**dcyD (D-cysteine desulfhydrase), Yersinia pestis**

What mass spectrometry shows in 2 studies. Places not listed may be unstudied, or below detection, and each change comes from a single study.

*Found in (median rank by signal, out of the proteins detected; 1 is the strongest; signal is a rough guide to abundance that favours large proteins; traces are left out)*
- cultured cells: #660 of 1600 (1 study)
- flea proventriculus (Yersinia pestis with Xenopsylla cheopis): #830 of 1300 (1 study)

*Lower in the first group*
- hdfR deletion vs wild type, grown at 37 °C, in Yersinia pestis KIM10+ grown in LB broth at 37 °C to mid-exponential phase: 1.6× (n=5)